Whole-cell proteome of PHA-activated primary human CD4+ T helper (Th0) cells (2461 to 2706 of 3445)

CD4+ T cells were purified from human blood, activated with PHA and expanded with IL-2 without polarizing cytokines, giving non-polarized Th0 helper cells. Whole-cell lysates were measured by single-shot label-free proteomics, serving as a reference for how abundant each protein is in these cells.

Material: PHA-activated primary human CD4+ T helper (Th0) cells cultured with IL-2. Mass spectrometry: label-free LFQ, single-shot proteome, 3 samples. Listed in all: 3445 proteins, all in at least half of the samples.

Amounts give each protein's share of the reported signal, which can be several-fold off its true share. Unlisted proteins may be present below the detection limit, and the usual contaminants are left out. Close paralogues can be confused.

{"gene name": "NKRF", "protein": "NF-kappa-B-repressing factor", "amount (ppm)": 21, "found in": "3/3"}
{"gene name": "CHP1", "protein": "Calcineurin B homologous protein 1", "amount (ppm)": 21, "found in": "3/3"}
{"gene name": "CYBC1", "protein": "Cytochrome b-245 chaperone 1", "amount (ppm)": 21, "found in": "3/3"}
{"gene name": "DDX60", "protein": "Probable ATP-dependent RNA helicase DDX60", "amount (ppm)": 21, "found in": "3/3"}
{"gene name": "BCL11B", "protein": "B-cell lymphoma/leukemia 11B", "amount (ppm)": 21, "found in": "3/3"}
{"gene name": "CTSZ", "protein": "Cathepsin Z", "amount (ppm)": 21, "found in": "3/3"}
{"gene name": "DPP9", "protein": "Dipeptidyl peptidase 9", "amount (ppm)": 21, "found in": "3/3"}
{"gene name": "NT5DC1", "protein": "5'-nucleotidase domain-containing protein 1", "amount (ppm)": 21, "found in": "3/3"}
{"gene name": "DYNC1LI2", "protein": "Cytoplasmic dynein 1 light intermediate chain 2", "amount (ppm)": 21, "found in": "3/3"}
{"gene name": "XAB2", "protein": "Pre-mRNA-splicing factor SYF1", "amount (ppm)": 21, "found in": "3/3"}
{"gene name": "BUD31", "protein": "Protein BUD31 homolog", "amount (ppm)": 21, "found in": "3/3"}
{"gene name": "COMMD3", "protein": "COMM domain-containing protein 3", "amount (ppm)": 21, "found in": "3/3"}
{"gene name": "PPIF", "protein": "Peptidyl-prolyl cis-trans isomerase F, mitochondrial", "amount (ppm)": 21, "found in": "3/3"}
{"gene name": "OTUD6B", "protein": "Deubiquitinase OTUD6B", "amount (ppm)": 21, "found in": "3/3"}
{"gene name": "CDC40", "protein": "Pre-mRNA-processing factor 17", "amount (ppm)": 20, "found in": "3/3"}
{"gene name": "AGFG1", "protein": "Arf-GAP domain and FG repeat-containing protein 1", "amount (ppm)": 20, "found in": "3/3"}
{"gene name": "ZNF512", "protein": "Zinc finger protein 512", "amount (ppm)": 20, "found in": "3/3"}
{"gene name": "FDX1", "protein": "Adrenodoxin, mitochondrial", "amount (ppm)": 20, "found in": "3/3"}
{"gene name": "CYB5R1", "protein": "NADH-cytochrome b5 reductase 1", "amount (ppm)": 20, "found in": "3/3"}
{"gene name": "CLASP2", "protein": "CLIP-associating protein 2", "amount (ppm)": 20, "found in": "3/3"}
{"gene name": "RPS4Y2", "protein": "Small ribosomal subunit protein eS4, Y isoform 2", "amount (ppm)": 20, "found in": "3/3"}
{"gene name": "SBNO1", "protein": "Protein strawberry notch homolog 1", "amount (ppm)": 20, "found in": "3/3"}
{"gene name": "MRPL17", "protein": "Large ribosomal subunit protein bL17m", "amount (ppm)": 20, "found in": "3/3"}
{"gene name": "WASHC2A/WASHC2C", "protein": "WASH complex subunit 2A", "amount (ppm)": 20, "found in": "3/3"}
{"gene name": "NOL7", "protein": "U3 small nucleolar RNA-associated protein NOL7", "amount (ppm)": 20, "found in": "3/3"}
{"gene name": "POLR1C", "protein": "DNA-directed RNA polymerases I and III subunit RPAC1", "amount (ppm)": 20, "found in": "3/3"}
{"gene name": "MRPL44", "protein": "Large ribosomal subunit protein mL44", "amount (ppm)": 20, "found in": "3/3"}
{"gene name": "INTS14", "protein": "Integrator complex subunit 14", "amount (ppm)": 20, "found in": "3/3"}
{"gene name": "CHAMP1", "protein": "Chromosome alignment-maintaining phosphoprotein 1", "amount (ppm)": 20, "found in": "3/3"}
{"gene name": "NTMT1", "protein": "N-terminal Xaa-Pro-Lys N-methyltransferase 1", "amount (ppm)": 20, "found in": "3/3"}
{"gene name": "PLS1", "protein": "Plastin-1", "amount (ppm)": 20, "found in": "3/3"}
{"gene name": "WTAP", "protein": "Pre-mRNA-splicing regulator WTAP", "amount (ppm)": 20, "found in": "3/3"}
{"gene name": "CASP4/CASP5", "protein": "Caspase-4", "amount (ppm)": 20, "found in": "3/3"}
{"gene name": "ISOC1", "protein": "Isochorismatase domain-containing protein 1", "amount (ppm)": 20, "found in": "3/3"}
{"gene name": "GABARAPL2", "protein": "Gamma-aminobutyric acid receptor-associated protein-like 2", "amount (ppm)": 20, "found in": "3/3"}
{"gene name": "GNS", "protein": "N-acetylglucosamine-6-sulfatase", "amount (ppm)": 20, "found in": "3/3"}
{"gene name": "ASL", "protein": "Argininosuccinate lyase", "amount (ppm)": 20, "found in": "3/3"}
{"gene name": "PPP4C", "protein": "Serine/threonine-protein phosphatase 4 catalytic subunit", "amount (ppm)": 20, "found in": "3/3"}
{"gene name": "LYPLAL1", "protein": "Lysophospholipase-like protein 1", "amount (ppm)": 20, "found in": "3/3"}
{"gene name": "ELF1", "protein": "ETS-related transcription factor Elf-1", "amount (ppm)": 20, "found in": "3/3"}
{"gene name": "PBK", "protein": "Lymphokine-activated killer T-cell-originated protein kinase", "amount (ppm)": 20, "found in": "3/3"}
{"gene name": "CDKAL1", "protein": "Threonylcarbamoyladenosine tRNA methylthiotransferase", "amount (ppm)": 20, "found in": "3/3"}
{"gene name": "CHMP5", "protein": "Charged multivesicular body protein 5", "amount (ppm)": 20, "found in": "3/3"}
{"gene name": "AP1S1", "protein": "AP-1 complex subunit sigma-1A", "amount (ppm)": 20, "found in": "3/3"}
{"gene name": "DHX37", "protein": "Probable ATP-dependent RNA helicase DHX37", "amount (ppm)": 20, "found in": "3/3"}
{"gene name": "TRA2A", "protein": "Transformer-2 protein homolog alpha", "amount (ppm)": 20, "found in": "3/3"}
{"gene name": "TACO1", "protein": "Translational activator of cytochrome c oxidase 1", "amount (ppm)": 20, "found in": "3/3"}
{"gene name": "GTF2E2", "protein": "Transcription initiation factor IIE subunit beta", "amount (ppm)": 20, "found in": "3/3"}
{"gene name": "UTP15", "protein": "U3 small nucleolar RNA-associated protein 15 homolog", "amount (ppm)": 20, "found in": "3/3"}
{"gene name": "POLR2J/POLR2J2/POLR2J3", "protein": "DNA-directed RNA polymerase II subunit RPB11-a", "amount (ppm)": 20, "found in": "3/3"}
{"gene name": "HIC1", "protein": "Hypermethylated in cancer 1 protein", "amount (ppm)": 20, "found in": "3/3"}
{"gene name": "LEMD2", "protein": "LEM domain-containing protein 2", "amount (ppm)": 20, "found in": "3/3"}
{"gene name": "GADD45GIP1", "protein": "Large ribosomal subunit protein mL64", "amount (ppm)": 20, "found in": "3/3"}
{"gene name": "CLU", "protein": "Clusterin", "amount (ppm)": 20, "found in": "3/3"}
{"gene name": "BOD1L1", "protein": "Biorientation of chromosomes in cell division protein 1-like 1", "amount (ppm)": 20, "found in": "3/3"}
{"gene name": "MIER1", "protein": "Mesoderm induction early response protein 1", "amount (ppm)": 20, "found in": "3/3"}
{"gene name": "PPOX", "protein": "Protoporphyrinogen oxidase", "amount (ppm)": 20, "found in": "3/3"}
{"gene name": "PNKP", "protein": "Bifunctional polynucleotide phosphatase/kinase", "amount (ppm)": 20, "found in": "3/3"}
{"gene name": "MPDU1", "protein": "Mannose-P-dolichol utilization defect 1 protein", "amount (ppm)": 19, "found in": "3/3"}
{"gene name": "SMAP", "protein": "Small acidic protein", "amount (ppm)": 19, "found in": "3/3"}
{"gene name": "CDCA8", "protein": "Borealin", "amount (ppm)": 19, "found in": "3/3"}
{"gene name": "DAP3", "protein": "Small ribosomal subunit protein mS29", "amount (ppm)": 19, "found in": "3/3"}
{"gene name": "ZC3H13", "protein": "Zinc finger CCCH domain-containing protein 13", "amount (ppm)": 19, "found in": "3/3"}
{"gene name": "MRPL49", "protein": "Large ribosomal subunit protein mL49", "amount (ppm)": 19, "found in": "3/3"}
{"gene name": "SHOC2", "protein": "Leucine-rich repeat protein SHOC-2", "amount (ppm)": 19, "found in": "3/3"}
{"gene name": "TXNDC9", "protein": "Thioredoxin domain-containing protein 9", "amount (ppm)": 19, "found in": "3/3"}
{"gene name": "LRRC8C", "protein": "Volume-regulated anion channel subunit LRRC8C", "amount (ppm)": 19, "found in": "3/3"}
{"gene name": "ELP1", "protein": "Elongator complex protein 1", "amount (ppm)": 19, "found in": "3/3"}
{"gene name": "CD7", "protein": "T-cell antigen CD7", "amount (ppm)": 19, "found in": "3/3"}
{"gene name": "ICAM2", "protein": "Intercellular adhesion molecule 2", "amount (ppm)": 19, "found in": "3/3"}
{"gene name": "RNF114", "protein": "E3 ubiquitin-protein ligase RNF114", "amount (ppm)": 19, "found in": "3/3"}
{"gene name": "FMR1", "protein": "Fragile X messenger ribonucleoprotein 1", "amount (ppm)": 19, "found in": "3/3"}
{"gene name": "GIT1", "protein": "ARF GTPase-activating protein GIT1", "amount (ppm)": 19, "found in": "3/3"}
{"gene name": "SCAF1", "protein": "Splicing factor, arginine/serine-rich 19", "amount (ppm)": 19, "found in": "3/3"}
{"gene name": "NBEAL1", "protein": "Neurobeachin-like protein 1", "amount (ppm)": 19, "found in": "3/3"}
{"gene name": "TMA7", "protein": "Translation machinery-associated protein 7", "amount (ppm)": 19, "found in": "3/3"}
{"gene name": "MORC3", "protein": "MORC family CW-type zinc finger protein 3", "amount (ppm)": 19, "found in": "3/3"}
{"gene name": "OAT", "protein": "Ornithine aminotransferase, mitochondrial", "amount (ppm)": 19, "found in": "3/3"}
{"gene name": "CD2BP2", "protein": "CD2 antigen cytoplasmic tail-binding protein 2", "amount (ppm)": 19, "found in": "3/3"}
{"gene name": "NSA2", "protein": "Ribosome biogenesis protein NSA2 homolog", "amount (ppm)": 19, "found in": "3/3"}
{"gene name": "SP110", "protein": "Sp110 nuclear body protein", "amount (ppm)": 19, "found in": "3/3"}
{"gene name": "INIP", "protein": "SOSS complex subunit C", "amount (ppm)": 19, "found in": "3/3"}
{"gene name": "CP", "protein": "Ceruloplasmin", "amount (ppm)": 19, "found in": "3/3"}
{"gene name": "GTPBP1", "protein": "GTP-binding protein 1", "amount (ppm)": 19, "found in": "3/3"}
{"gene name": "CCDC97", "protein": "Coiled-coil domain-containing protein 97", "amount (ppm)": 19, "found in": "3/3"}
{"gene name": "PIN4", "protein": "Peptidyl-prolyl cis-trans isomerase NIMA-interacting 4", "amount (ppm)": 19, "found in": "3/3"}
{"gene name": "MLEC", "protein": "Malectin", "amount (ppm)": 19, "found in": "3/3"}
{"gene name": "DR1", "protein": "Protein Dr1", "amount (ppm)": 19, "found in": "3/3"}
{"gene name": "CUL4B", "protein": "Cullin-4B", "amount (ppm)": 19, "found in": "3/3"}
{"gene name": "UBE2Z", "protein": "Ubiquitin-conjugating enzyme E2 Z", "amount (ppm)": 19, "found in": "3/3"}
{"gene name": "METTL13", "protein": "eEF1A lysine and N-terminal methyltransferase", "amount (ppm)": 19, "found in": "3/3"}
{"gene name": "BLOC1S1", "protein": "Biogenesis of lysosome-related organelles complex 1 subunit 1", "amount (ppm)": 19, "found in": "3/3"}
{"gene name": "SQSTM1", "protein": "Sequestosome-1", "amount (ppm)": 19, "found in": "3/3"}
{"gene name": "HLA-DPB1", "protein": "HLA class II histocompatibility antigen, DP beta 1 chain", "amount (ppm)": 19, "found in": "3/3"}
{"gene name": "TMX4", "protein": "Thioredoxin-related transmembrane protein 4", "amount (ppm)": 19, "found in": "3/3"}
{"gene name": "PCF11", "protein": "Pre-mRNA cleavage complex 2 protein Pcf11", "amount (ppm)": 19, "found in": "3/3"}
{"gene name": "DCTN4", "protein": "Dynactin subunit 4", "amount (ppm)": 18, "found in": "3/3"}
{"gene name": "UBE4A", "protein": "Ubiquitin conjugation factor E4 A", "amount (ppm)": 18, "found in": "3/3"}
{"gene name": "MRPL16", "protein": "Large ribosomal subunit protein uL16m", "amount (ppm)": 18, "found in": "3/3"}
{"gene name": "FN1", "protein": "Fibronectin", "amount (ppm)": 18, "found in": "3/3"}
{"gene name": "HTT", "protein": "Huntingtin", "amount (ppm)": 18, "found in": "3/3"}
{"gene name": "PNPT1", "protein": "Polyribonucleotide nucleotidyltransferase 1, mitochondrial", "amount (ppm)": 18, "found in": "3/3"}
{"gene name": "DNAJC13", "protein": "DnaJ homolog subfamily C member 13", "amount (ppm)": 18, "found in": "3/3"}
{"gene name": "SREK1", "protein": "Splicing regulatory glutamine/lysine-rich protein 1", "amount (ppm)": 18, "found in": "3/3"}
{"gene name": "FKBP15", "protein": "FK506-binding protein 15", "amount (ppm)": 18, "found in": "3/3"}
{"gene name": "VPS51", "protein": "Vacuolar protein sorting-associated protein 51 homolog", "amount (ppm)": 18, "found in": "3/3"}
{"gene name": "SMARCA4", "protein": "SWI/SNF-related matrix-associated actin-dependent regulator of chromatin subfamily A member 4", "amount (ppm)": 18, "found in": "3/3"}
{"gene name": "TP53RK", "protein": "EKC/KEOPS complex subunit TP53RK", "amount (ppm)": 18, "found in": "3/3"}
{"gene name": "ARIH1", "protein": "E3 ubiquitin-protein ligase ARIH1", "amount (ppm)": 18, "found in": "3/3"}
{"gene name": "RASSF2", "protein": "Ras association domain-containing protein 2", "amount (ppm)": 18, "found in": "3/3"}
{"gene name": "PEF1", "protein": "Peflin", "amount (ppm)": 18, "found in": "3/3"}
{"gene name": "MYD88", "protein": "Myeloid differentiation primary response protein MyD88", "amount (ppm)": 18, "found in": "3/3"}
{"gene name": "ARL1", "protein": "ADP-ribosylation factor-like protein 1", "amount (ppm)": 18, "found in": "3/3"}
{"gene name": "HMG20A", "protein": "High mobility group protein 20A", "amount (ppm)": 18, "found in": "3/3"}
{"gene name": "CIB1", "protein": "Calcium and integrin-binding protein 1", "amount (ppm)": 18, "found in": "3/3"}
{"gene name": "MRPS31", "protein": "Small ribosomal subunit protein mS31", "amount (ppm)": 18, "found in": "3/3"}
{"gene name": "PLGRKT", "protein": "Plasminogen receptor (KT)", "amount (ppm)": 18, "found in": "3/3"}
{"gene name": "VPS16", "protein": "Vacuolar protein sorting-associated protein 16 homolog", "amount (ppm)": 18, "found in": "3/3"}
{"gene name": "BLVRB", "protein": "Flavin reductase (NADPH)", "amount (ppm)": 18, "found in": "3/3"}
{"gene name": "SDE2", "protein": "Splicing regulator SDE2", "amount (ppm)": 18, "found in": "3/3"}
{"gene name": "LIPA", "protein": "Lysosomal acid lipase/cholesteryl ester hydrolase", "amount (ppm)": 18, "found in": "3/3"}
{"gene name": "SMARCB1", "protein": "SWI/SNF-related matrix-associated actin-dependent regulator of chromatin subfamily B member 1", "amount (ppm)": 18, "found in": "3/3"}
{"gene name": "SPAG9", "protein": "C-Jun-amino-terminal kinase-interacting protein 4", "amount (ppm)": 18, "found in": "3/3"}
{"gene name": "PAF1", "protein": "RNA polymerase II-associated factor 1 homolog", "amount (ppm)": 18, "found in": "3/3"}
{"gene name": "GMDS", "protein": "GDP-mannose 4,6 dehydratase", "amount (ppm)": 18, "found in": "3/3"}
{"gene name": "RABL6", "protein": "Rab-like protein 6", "amount (ppm)": 18, "found in": "3/3"}
{"gene name": "PYHIN1", "protein": "Pyrin and HIN domain-containing protein 1", "amount (ppm)": 18, "found in": "3/3"}
{"gene name": "PPP3R1", "protein": "Calcineurin subunit B type 1", "amount (ppm)": 18, "found in": "3/3"}
{"gene name": "MOV10", "protein": "Helicase MOV-10", "amount (ppm)": 18, "found in": "3/3"}
{"gene name": "NF1", "protein": "Neurofibromin", "amount (ppm)": 18, "found in": "2/3"}
{"gene name": "NDUFS4", "protein": "NADH dehydrogenase [ubiquinone] iron-sulfur protein 4, mitochondrial", "amount (ppm)": 18, "found in": "3/3"}
{"gene name": "FDXR", "protein": "NADPH:adrenodoxin oxidoreductase, mitochondrial", "amount (ppm)": 18, "found in": "3/3"}
{"gene name": "SLC25A40", "protein": "Mitochondrial glutathione transporter SLC25A40", "amount (ppm)": 18, "found in": "3/3"}
{"gene name": "POLD2", "protein": "DNA polymerase delta subunit 2", "amount (ppm)": 18, "found in": "3/3"}
{"gene name": "CYTIP", "protein": "Cytohesin-interacting protein", "amount (ppm)": 18, "found in": "3/3"}
{"gene name": "SPPL2A", "protein": "Signal peptide peptidase-like 2A", "amount (ppm)": 18, "found in": "3/3"}
{"gene name": "PITPNA", "protein": "Phosphatidylinositol transfer protein alpha isoform", "amount (ppm)": 18, "found in": "3/3"}
{"gene name": "NCLN", "protein": "BOS complex subunit NCLN", "amount (ppm)": 18, "found in": "3/3"}
{"gene name": "AKAP8", "protein": "A-kinase anchor protein 8", "amount (ppm)": 18, "found in": "3/3"}
{"gene name": "MRPL14", "protein": "Large ribosomal subunit protein uL14m", "amount (ppm)": 18, "found in": "3/3"}
{"gene name": "KPNA1", "protein": "Importin subunit alpha-5", "amount (ppm)": 18, "found in": "3/3"}
{"gene name": "CARD8", "protein": "Caspase recruitment domain-containing protein 8", "amount (ppm)": 17, "found in": "3/3"}
{"gene name": "KCMF1", "protein": "E3 ubiquitin-protein ligase KCMF1", "amount (ppm)": 17, "found in": "3/3"}
{"gene name": "DENND1C", "protein": "DENN domain-containing protein 1C", "amount (ppm)": 17, "found in": "3/3"}
{"gene name": "PURA", "protein": "Transcriptional activator protein Pur-alpha", "amount (ppm)": 17, "found in": "3/3"}
{"gene name": "MIA3", "protein": "Transport and Golgi organization protein 1 homolog", "amount (ppm)": 17, "found in": "3/3"}
{"gene name": "EIF2B4", "protein": "Translation initiation factor eIF2B subunit delta", "amount (ppm)": 17, "found in": "3/3"}
{"gene name": "YTHDF3", "protein": "YTH domain-containing family protein 3", "amount (ppm)": 17, "found in": "3/3"}
{"gene name": "ABLIM1", "protein": "Actin-binding LIM protein 1", "amount (ppm)": 17, "found in": "3/3"}
{"gene name": "TBC1D2B", "protein": "TBC1 domain family member 2B", "amount (ppm)": 17, "found in": "3/3"}
{"gene name": "MIEN1", "protein": "Migration and invasion enhancer 1", "amount (ppm)": 17, "found in": "3/3"}
{"gene name": "LSM12", "protein": "Protein LSM12", "amount (ppm)": 17, "found in": "3/3"}
{"gene name": "CNPY3", "protein": "Protein canopy homolog 3", "amount (ppm)": 17, "found in": "3/3"}
{"gene name": "ARPP19", "protein": "cAMP-regulated phosphoprotein 19", "amount (ppm)": 17, "found in": "3/3"}
{"gene name": "ZNF598", "protein": "E3 ubiquitin-protein ligase ZNF598", "amount (ppm)": 17, "found in": "3/3"}
{"gene name": "SULT1A1/SULT1A2/SULT1A4/…", "protein": "Sulfotransferase 1A1", "amount (ppm)": 17, "found in": "3/3"}
{"gene name": "PPP1R9B", "protein": "Neurabin-2", "amount (ppm)": 17, "found in": "3/3"}
{"gene name": "CYP20A1", "protein": "Cytochrome P450 20A1", "amount (ppm)": 17, "found in": "3/3"}
{"gene name": "RAB11FIP1", "protein": "Rab11 family-interacting protein 1", "amount (ppm)": 17, "found in": "3/3"}
{"gene name": "TMEM126A", "protein": "Transmembrane protein 126A", "amount (ppm)": 17, "found in": "3/3"}
{"gene name": "PDXDC1", "protein": "Pyridoxal-dependent decarboxylase domain-containing protein 1", "amount (ppm)": 17, "found in": "3/3"}
{"gene name": "TMCO1", "protein": "Calcium load-activated calcium channel", "amount (ppm)": 17, "found in": "3/3"}
{"gene name": "CTDSPL2", "protein": "CTD small phosphatase-like protein 2", "amount (ppm)": 17, "found in": "3/3"}
{"gene name": "NR2C2AP", "protein": "Nuclear receptor 2C2-associated protein", "amount (ppm)": 17, "found in": "3/3"}
{"gene name": "ABCD3", "protein": "ATP-binding cassette sub-family D member 3", "amount (ppm)": 17, "found in": "3/3"}
{"gene name": "COG7", "protein": "Conserved oligomeric Golgi complex subunit 7", "amount (ppm)": 17, "found in": "3/3"}
{"gene name": "FGFR1OP2", "protein": "FGFR1 oncogene partner 2", "amount (ppm)": 17, "found in": "3/3"}
{"gene name": "URB1", "protein": "Nucleolar pre-ribosomal-associated protein 1", "amount (ppm)": 17, "found in": "3/3"}
{"gene name": "RNMT", "protein": "mRNA cap guanine-N(7) methyltransferase", "amount (ppm)": 17, "found in": "3/3"}
{"gene name": "CHCHD4", "protein": "Mitochondrial intermembrane space import and assembly protein 40", "amount (ppm)": 17, "found in": "3/3"}
{"gene name": "GLMN", "protein": "Glomulin", "amount (ppm)": 17, "found in": "3/3"}
{"gene name": "NDUFB9", "protein": "NADH dehydrogenase [ubiquinone] 1 beta subcomplex subunit 9", "amount (ppm)": 17, "found in": "3/3"}
{"gene name": "RBX1", "protein": "E3 ubiquitin-protein ligase RBX1", "amount (ppm)": 17, "found in": "2/3"}
{"gene name": "MRPS18B", "protein": "Small ribosomal subunit protein mS40", "amount (ppm)": 17, "found in": "3/3"}
{"gene name": "METTL3", "protein": "N(6)-adenosine-methyltransferase catalytic subunit METTL3", "amount (ppm)": 17, "found in": "3/3"}
{"gene name": "TOMM34", "protein": "Mitochondrial import receptor subunit TOM34", "amount (ppm)": 17, "found in": "3/3"}
{"gene name": "RIPK1", "protein": "Receptor-interacting serine/threonine-protein kinase 1", "amount (ppm)": 17, "found in": "3/3"}
{"gene name": "KLC2", "protein": "Kinesin light chain 2", "amount (ppm)": 17, "found in": "3/3"}
{"gene name": "CHD1L", "protein": "Chromodomain-helicase-DNA-binding protein 1-like", "amount (ppm)": 17, "found in": "3/3"}
{"gene name": "TRAPPC1", "protein": "Trafficking protein particle complex subunit 1", "amount (ppm)": 17, "found in": "3/3"}
{"gene name": "ORM2", "protein": "Alpha-1-acid glycoprotein 2", "amount (ppm)": 17, "found in": "3/3"}
{"gene name": "BAZ1A", "protein": "Bromodomain adjacent to zinc finger domain protein 1A", "amount (ppm)": 17, "found in": "3/3"}
{"gene name": "PRRC2A", "protein": "Protein PRRC2A", "amount (ppm)": 17, "found in": "3/3"}
{"gene name": "ZNF24", "protein": "Zinc finger protein 24", "amount (ppm)": 17, "found in": "3/3"}
{"gene name": "RNF40", "protein": "E3 ubiquitin-protein ligase BRE1B", "amount (ppm)": 17, "found in": "3/3"}
{"gene name": "SPC25", "protein": "Kinetochore protein Spc25", "amount (ppm)": 17, "found in": "3/3"}
{"gene name": "CRYBG1", "protein": "Beta/gamma crystallin domain-containing protein 1", "amount (ppm)": 17, "found in": "3/3"}
{"gene name": "NOP16", "protein": "Nucleolar protein 16", "amount (ppm)": 17, "found in": "3/3"}
{"gene name": "TAB1", "protein": "TGF-beta-activated kinase 1 and MAP3K7-binding protein 1", "amount (ppm)": 17, "found in": "3/3"}
{"gene name": "RPRD2", "protein": "Regulation of nuclear pre-mRNA domain-containing protein 2", "amount (ppm)": 17, "found in": "3/3"}
{"gene name": "NDRG3", "protein": "Protein NDRG3", "amount (ppm)": 17, "found in": "3/3"}
{"gene name": "SLAIN2", "protein": "SLAIN motif-containing protein 2", "amount (ppm)": 17, "found in": "3/3"}
{"gene name": "RIPOR2", "protein": "Rho family-interacting cell polarization regulator 2", "amount (ppm)": 17, "found in": "3/3"}
{"gene name": "DENND4C", "protein": "DENN domain-containing protein 4C", "amount (ppm)": 16, "found in": "3/3"}
{"gene name": "TTC39C", "protein": "Tetratricopeptide repeat protein 39C", "amount (ppm)": 16, "found in": "3/3"}
{"gene name": "CLPTM1", "protein": "Putative lipid scramblase CLPTM1", "amount (ppm)": 16, "found in": "3/3"}
{"gene name": "ITCH", "protein": "E3 ubiquitin-protein ligase Itchy homolog", "amount (ppm)": 16, "found in": "3/3"}
{"gene name": "LGMN", "protein": "Legumain", "amount (ppm)": 16, "found in": "2/3"}
{"gene name": "MRPL39", "protein": "Large ribosomal subunit protein mL39", "amount (ppm)": 16, "found in": "3/3"}
{"gene name": "PPP6R2", "protein": "Serine/threonine-protein phosphatase 6 regulatory subunit 2", "amount (ppm)": 16, "found in": "3/3"}
{"gene name": "BRD2", "protein": "Bromodomain-containing protein 2", "amount (ppm)": 16, "found in": "3/3"}
{"gene name": "FAF1", "protein": "FAS-associated factor 1", "amount (ppm)": 16, "found in": "3/3"}
{"gene name": "EXOSC7", "protein": "Exosome complex component RRP42", "amount (ppm)": 16, "found in": "3/3"}
{"gene name": "FLI1", "protein": "Friend leukemia integration 1 transcription factor", "amount (ppm)": 16, "found in": "3/3"}
{"gene name": "BROX", "protein": "BRO1 domain-containing protein BROX", "amount (ppm)": 16, "found in": "3/3"}
{"gene name": "AGAP2", "protein": "Arf-GAP with GTPase, ANK repeat and PH domain-containing protein 2", "amount (ppm)": 16, "found in": "3/3"}
{"gene name": "BABAM1", "protein": "BRISC and BRCA1-A complex member 1", "amount (ppm)": 16, "found in": "2/3"}
{"gene name": "DNAJC1", "protein": "DnaJ homolog subfamily C member 1", "amount (ppm)": 16, "found in": "3/3"}
{"gene name": "NOP9", "protein": "Nucleolar protein 9", "amount (ppm)": 16, "found in": "3/3"}
{"gene name": "ZNF638", "protein": "Zinc finger protein 638", "amount (ppm)": 16, "found in": "3/3"}
{"gene name": "CKS2", "protein": "Cyclin-dependent kinases regulatory subunit 2", "amount (ppm)": 16, "found in": "3/3"}
{"gene name": "PLIN3", "protein": "Perilipin-3", "amount (ppm)": 16, "found in": "3/3"}
{"gene name": "GEMIN5", "protein": "Gem-associated protein 5", "amount (ppm)": 16, "found in": "3/3"}
{"gene name": "ELOA", "protein": "Elongin-A", "amount (ppm)": 16, "found in": "3/3"}
{"gene name": "TMEM70", "protein": "Transmembrane protein 70, mitochondrial", "amount (ppm)": 16, "found in": "3/3"}
{"gene name": "RRP9", "protein": "U3 small nucleolar RNA-interacting protein 2", "amount (ppm)": 16, "found in": "3/3"}
{"gene name": "SUPV3L1", "protein": "ATP-dependent RNA helicase SUPV3L1, mitochondrial", "amount (ppm)": 16, "found in": "3/3"}
{"gene name": "SRP19", "protein": "Signal recognition particle 19 kDa protein", "amount (ppm)": 16, "found in": "3/3"}
{"gene name": "TNFRSF18", "protein": "Tumor necrosis factor receptor superfamily member 18", "amount (ppm)": 16, "found in": "3/3"}
{"gene name": "CCDC25", "protein": "Coiled-coil domain-containing protein 25", "amount (ppm)": 16, "found in": "3/3"}
{"gene name": "PLEKHO2", "protein": "Pleckstrin homology domain-containing family O member 2", "amount (ppm)": 16, "found in": "3/3"}
{"gene name": "MAX", "protein": "Protein max", "amount (ppm)": 16, "found in": "3/3"}
{"gene name": "AAAS", "protein": "Aladin", "amount (ppm)": 16, "found in": "3/3"}
{"gene name": "CLNS1A", "protein": "Methylosome subunit pICln", "amount (ppm)": 16, "found in": "3/3"}
{"gene name": "RBM34", "protein": "RNA-binding protein 34", "amount (ppm)": 16, "found in": "3/3"}
{"gene name": "HGH1", "protein": "Protein HGH1 homolog", "amount (ppm)": 16, "found in": "3/3"}
{"gene name": "P4HA1", "protein": "Prolyl 4-hydroxylase subunit alpha-1", "amount (ppm)": 16, "found in": "3/3"}
{"gene name": "RNF126", "protein": "E3 ubiquitin-protein ligase RNF126", "amount (ppm)": 16, "found in": "3/3"}
{"gene name": "TDP1", "protein": "Tyrosyl-DNA phosphodiesterase 1", "amount (ppm)": 16, "found in": "3/3"}
{"gene name": "PTMS", "protein": "Parathymosin", "amount (ppm)": 16, "found in": "3/3"}
{"gene name": "EMB", "protein": "Embigin", "amount (ppm)": 16, "found in": "3/3"}
{"gene name": "CCNB1", "protein": "G2/mitotic-specific cyclin-B1", "amount (ppm)": 16, "found in": "3/3"}
{"gene name": "DPM3", "protein": "Dolichol-phosphate mannosyltransferase subunit 3", "amount (ppm)": 16, "found in": "2/3"}
{"gene name": "ACOT1/ACOT2", "protein": "Acyl-coenzyme A thioesterase 1", "amount (ppm)": 16, "found in": "2/3"}
{"gene name": "STK17B", "protein": "Serine/threonine-protein kinase 17B", "amount (ppm)": 16, "found in": "3/3"}
{"gene name": "TMEM14C", "protein": "Transmembrane protein 14C", "amount (ppm)": 16, "found in": "2/3"}
{"gene name": "FSCN1", "protein": "Fascin", "amount (ppm)": 16, "found in": "3/3"}
{"gene name": "PHF6", "protein": "PHD finger protein 6", "amount (ppm)": 16, "found in": "3/3"}
{"gene name": "METTL26", "protein": "Methyltransferase-like 26", "amount (ppm)": 16, "found in": "3/3"}
{"gene name": "YTHDC1", "protein": "YTH domain-containing protein 1", "amount (ppm)": 16, "found in": "3/3"}
{"gene name": "TRIM56", "protein": "E3 ubiquitin-protein ligase TRIM56", "amount (ppm)": 16, "found in": "3/3"}
{"gene name": "ICAM1", "protein": "Intercellular adhesion molecule 1", "amount (ppm)": 16, "found in": "3/3"}
{"gene name": "KIF15", "protein": "Kinesin-like protein KIF15", "amount (ppm)": 16, "found in": "3/3"}
{"gene name": "TFG", "protein": "Protein TFG", "amount (ppm)": 16, "found in": "2/3"}
{"gene name": "DBR1", "protein": "Lariat debranching enzyme", "amount (ppm)": 16, "found in": "3/3"}
{"gene name": "BLOC1S5", "protein": "Biogenesis of lysosome-related organelles complex 1 subunit 5", "amount (ppm)": 16, "found in": "3/3"}